PCCA, Propionyl-CoA carboxylase alpha chain, mitochondrial in Bos taurus

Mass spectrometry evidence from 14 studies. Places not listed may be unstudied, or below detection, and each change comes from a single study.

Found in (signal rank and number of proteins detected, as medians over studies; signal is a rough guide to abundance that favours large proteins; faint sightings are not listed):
kidney | #120 of 5200 (1 study)
arcuate nucleus | #230 of 4300 (1 study)
rumen epithelium | #290 of 3000 (1 study)
peripheral blood lymphocytes | #520 of 1900 (1 study)
anterior pituitary | #850 of 3800 (1 study)
sperm | #800 of 2500 (1 study)
testis | #1100 of 4400 (1 study)
granulosa cells | #1400 of 4100 (1 study)
8-12 cell embryo | #870 of 1600 (1 study)
4-6 cell embryo | #1000 of 1600 (1 study)
submandibular gland | #1400 of 3100 (1 study)
myoblasts | #2800 of 4800 (1 study)

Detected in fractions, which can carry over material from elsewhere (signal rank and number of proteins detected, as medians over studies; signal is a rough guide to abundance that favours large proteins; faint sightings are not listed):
heart, mitochondria | #270 of 3500 (1 study)
liver, membranes | #170 of 1000 (1 study)

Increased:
estrous cycle day 8-12 vs day 5-7 — corpus luteum of German Fleckvieh dairy cows — 6.7x (n=8)
pregnancy month >7 vs month 1-2 — corpus luteum of German Fleckvieh dairy cows — 3.3x (n=8)
conventional differentiation medium vs undifferentiated myoblasts in myoblast medium — primary bovine myoblast lines derived from skeletal muscle and expanded in culture — 1.9x (n=2)